== LPU83_2786 Putative ABC transporter extracellular-binding protein yurO in Rhizobium favelukesii ==

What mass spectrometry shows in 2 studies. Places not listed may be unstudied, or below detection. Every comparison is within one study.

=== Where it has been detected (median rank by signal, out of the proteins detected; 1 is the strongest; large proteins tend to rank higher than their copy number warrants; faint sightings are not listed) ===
  cultured cells	#63 of 3300 (1 study)

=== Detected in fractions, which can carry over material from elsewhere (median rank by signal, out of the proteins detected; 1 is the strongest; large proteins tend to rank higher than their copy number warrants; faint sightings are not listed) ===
  cultured cells, culture medium	#29 of 1000 (1 study)
  cultured cells, cytosol	#110 of 1800 (1 study)